# PF3D7_1211600 – Lysine-specific histone demethylase 1, putative, Plasmodium falciparum

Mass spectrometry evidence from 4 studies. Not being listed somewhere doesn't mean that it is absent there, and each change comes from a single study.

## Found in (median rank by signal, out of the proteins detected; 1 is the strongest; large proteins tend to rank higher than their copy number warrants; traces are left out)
cultured cells: rank 2500 of 3800 (2 studies, 2000 to 2900)
asexual blood stage (Plasmodium falciparum with Homo sapiens): rank 3400 of 5900 (1 study)
gametocytes: rank 2900 of 4300 (1 study)

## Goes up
Plasmodium falciparum gametocytes in cultured human red blood cells; GD1 knockout vs wild type, day 3: 1.6× (n=5)

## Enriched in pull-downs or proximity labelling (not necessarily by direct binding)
GFP-trap pull-downs from nuclear extract of mixed-stage asexual Plasmodium falciparum 3D7 parasites; PF3D7_1451200-GFP pull-down vs control beads: 5.1× (n=4)